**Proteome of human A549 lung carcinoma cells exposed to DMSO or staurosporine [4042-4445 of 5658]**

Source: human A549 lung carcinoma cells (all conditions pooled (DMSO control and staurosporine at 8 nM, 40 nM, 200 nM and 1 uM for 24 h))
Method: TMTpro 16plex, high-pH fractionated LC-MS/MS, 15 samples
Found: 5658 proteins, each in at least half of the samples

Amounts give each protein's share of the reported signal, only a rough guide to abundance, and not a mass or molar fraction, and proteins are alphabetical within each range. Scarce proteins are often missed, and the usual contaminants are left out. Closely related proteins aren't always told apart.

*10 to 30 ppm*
ACAD8
AFG2B
AGPAT1
AHCYL2
ALAD
ANKRD28
ANKS3
ARAF
ARID4B
ARL6IP4
ARMC10
ARMC8
ASCC2
ASDURF
ATG5
ATG9A
ATM
ATP6V0A2
AVEN
BABAM1
BAG4
BCAS3
BCL10
BCS1L
BIRC2
BLM
BLOC1S5
BRD2
BUD13
C18orf32
CALM3/CALM2/CALM1
CBFB
CCDC97
CCNB2
CCNH
CDC37L1
CDKN1A
CEP295
CEP97
CHCHD2
CLCN7
CNOT7
COG1
COL2A1
COL5A1/COL11A1
CORO7
COX15
CTSL
CTU1
CYBC1
D2HGDH
DCK
DHTKD1
DHX40
DIS3L2
DMTN
DMXL2
DNAJC17
DPH2
DSN1
EEF1AKMT2
EPB41L5
EPCAM
EPHB4
ERCC3
EVI5
EXOSC8
EXOSC9
FAM20B
FAR1
FRYL
FSTL1
FUT8
GATB
GGA3
GLCE
GLI2
GMPPB
GOLPH3
GPN1
GPRC5C
GPRIN3
GPX1
GPX2
GRAMD1B
GSTZ1
GTF2H2C/GTF2H2
HACL1
HAUS8
HDDC2
HEATR3
HEATR5A
HECTD4
HEMK2
HIKESHI
HLCS
IFT172
IGF2
IMPDH1
INTS8
INTS9
ITGB4
ITPA
ITPK1
ITPKC
KATNA1
KATNB1
KCTD9
KHNYN
KIFAP3
KMT2D
KNSTRN
LCMT1
LENG1
LNPK
LRSAM1
MACO1
MAGT1
MAN2A1
MAP2K4
MASTL
MCM3AP
MDP1
ME3
MED18
MED22
MFSD1
MIF4GD
MLF2
MOB2
MORF4L1
MRPL1
MSRB3
MTHFSD
MTMR6
MTMR9
MYO5C
NABP2
NCDN
NCK1
NCOA2
NCOR1
NDUFA11
NDUFB7
NEO1
NFYB
NGLY1
NIPBL
NOMO2/NOMO3
NRF1
NSD3
NSL1
NUDT3
OCLN
OTUD4
PALM2AKAP2
PARVB
PAXBP1
PCLAF
PDE6D
PDZD8
PEG10
PEX1
PHF3
PHLDA3
PIGK
PKD2
PLCD3
PLCG1
POFUT2
POLR3D
PON3
PPM1F
PPP1R13L
PPP2R5A
PRKACB
PRKCD
PROSER2
PRPF38B
PRSS23
PSD3
PSMG1
PTCD1
PTPN14
Q6ZSR9, Uncharacterized protein FLJ45252
QRICH1
RAB4B
RABGAP1L
RAF1
RBM45
RCC1L
RDH13
REEP4
RGS10
RILPL1
RIOK2
RNF14
RNF7
RNGTT
RPL38
RPP25L
RPP30
SACS
SCRN2
SDSL
SEC14L2
SEMA4B
SEPHS2
SEPTIN6
SETD1A
SFT2D2
SGTB
SIL1
SLC12A4
SLC30A9
SLC33A1
SLC38A2
SLC39A14
SLC44A1
SLIT3
SMG6
SOS1/SOS2
SP1
SPEN
SRCAP
SRGAP2/SRGAP2C
STMN2
SUSD2
TAF1B
TAF2
TAF4
TARBP2
TBC1D10B
TBC1D17
TBC1D2B
TERF2
TGFB2
TIMM10B
TJP2
TMEM160
TMEM9B
TOE1
TOMM22
TONSL
TP53
TPP1
TRAPPC12
TRIM33
TRMT1
TTC5
TTC7A
TUFT1
TYSND1
TYW1B/TYW1
UBAP1
UBE2J1
UBR2
UBXN2B
UQCC1
URB1
UTP23
VAMP8
WDR33
WDR54
WDR89
WFS1
WIPI2
WIZ
WWOX
XIAP
XPO4
XPO6
YAF2
ZDHHC20
ZFAND3
ZFYVE19
ZNF574
ZNRD2

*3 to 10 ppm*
ABCB7
ADISSP
AGFG2
ALDH3B1
ALDH6A1
ANAPC4
ANK1
ANXA13
AP2S1
AP4S1
APOOL
ARF5
ARHGEF12
ASAP1
AXL
C2orf72
CBS
CCDC186
CD320
CDC23
CDCA2
CEBPB
COG3
COL6A3
COQ5
CREBBP
CXorf38
CYBRD1
CYP1B1
DCUN1D5
DDX59
DIPK1A
DNAJB14
EIF4E2
ELOA
ERGIC2
EVL
FAM169A
FARS2
FAU
FBXO21
FBXO38
FGD6
FNBP4
FRA10AC1
GABRA5/GABRA1
GEMIN7
GIGYF1
GIT2
GNB1L
GPATCH11
GPN3
GRN
GSDMD
GTF2H4
H2AC6/H2AC25/H2AC4
HMCES
IFT88
IGFBP4
KANK1
KMT2B
L1RE1
MARS2
MAX
MFN1
MICALL2
MICOS13
MKRN2
MLLT1
MLYCD
MORC3
MRPL55
MSRA
MT-ND4
MTARC2
MTM1
MZT2A/MZT2B
NAA16
NAT14
NECAP2
NSUN4
OSBPL5
OTUD7B
PAAF1
PAFAH1B2
PDXP
PLAUR
PPIL2
PTPN2
PYGO2
RAB12
RAPGEF6
RB1CC1
RNF123
RP9
RSBN1L
SARM1
SEC61G
SGPP1
SH2B1
SIRT3
SMARCD1
SMG9
SNAPC4
SNX17
SNX18
SPAG1
SPIN1
STARD7
STX12
TBC1D24
TCEAL4
TEFM
TENT4B
THYN1
TMED8
TRAFD1
TTK
UBAC1
UBR1
VPS39
WARS2
YIF1B
YJU2
ZC3H7B
ZMYND11